**Stard5 StAR-related lipid transfer protein 5 in Rattus norvegicus**

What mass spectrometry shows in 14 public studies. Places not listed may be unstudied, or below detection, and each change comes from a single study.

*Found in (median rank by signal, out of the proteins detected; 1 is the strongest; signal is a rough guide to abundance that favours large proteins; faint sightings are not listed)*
• INS-1 cells  no. 1800 of 5000 (1 study)
• INS-1E cells  no. 3000 of 10000 (1 study)
• liver  no. 2200 of 4100 (5 studies, 1400 to 2800)
• spinal cord  no. 2900 of 6700 (2 studies, 2100 to 3800)
• NR8383 cells  no. 3300 of 6000 (1 study)
• submandibular gland  no. 3200 of 4700 (1 study)
• kidney  no. 4100 of 7600 (2 studies, 3400 to 4800)
• neurointermediate lobe of pituitary  no. 4600 of 7000 (1 study)

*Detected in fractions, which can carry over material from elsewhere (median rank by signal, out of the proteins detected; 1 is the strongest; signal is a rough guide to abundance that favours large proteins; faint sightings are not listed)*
• INS-1E cells, cytoplasm  no. 1000 of 6800 (1 study)

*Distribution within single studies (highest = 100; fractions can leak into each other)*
• fractions of INS-1E cells: cytoplasm 100, whole 20, nucleus 2, membranes 1

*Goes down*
• angiotumoroids of primary rat breast tumor cells co-cultured with adipose-derived microvascular fragments in low-attachment culture vs spheroids of rat adipose-derived microvascular fragments grown in low-attachment culture; angiotumoroid (tumor cells plus microvascular fragments) vs microvascular fragment spheroid: 1.6x (n=4)

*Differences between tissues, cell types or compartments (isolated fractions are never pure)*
• Rattus norvegicus INS-1E cells; cytoplasm vs total lysate: 3.5x higher (n=3)
• Rattus norvegicus INS-1E cells; membrane fraction vs total lysate: 26x lower (n=3)
• Rattus norvegicus INS-1E cells; nucleus vs total lysate: 8.8x lower (n=3)